Fc receptor-like 1 (Fcrl1) in Rattus norvegicus [A0A8I6ASK6]

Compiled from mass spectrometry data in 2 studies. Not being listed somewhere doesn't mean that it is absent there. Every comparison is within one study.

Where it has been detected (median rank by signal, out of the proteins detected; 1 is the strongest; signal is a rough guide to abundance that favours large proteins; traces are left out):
* glomerulus [rank 3000 of 6200 (1 study)]
* kidney tubules [rank 3500 of 5900 (1 study)]

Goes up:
* lung tissue of rats | 3 h after oleic acid vs before treatment | 6.1× (n=3)
* lung tissue of rats | 6 h after oleic acid vs before treatment | 4.8× (n=3)